Title: PF3D7_1012200, Rhoptry associated adhesin in Plasmodium falciparum

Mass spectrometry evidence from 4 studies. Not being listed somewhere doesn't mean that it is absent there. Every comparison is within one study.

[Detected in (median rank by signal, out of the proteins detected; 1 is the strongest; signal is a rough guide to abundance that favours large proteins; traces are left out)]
  stage V gametocytes [no. 1100 of 2300 (1 study)]
  cultured cells [no. 2400 of 3900 (2 studies, 2300 to 2500)]
  asexual blood stage (Plasmodium falciparum with Homo sapiens) [no. 3400 of 5900 (1 study)]
  gametocytes [no. 3000 of 4300 (1 study)]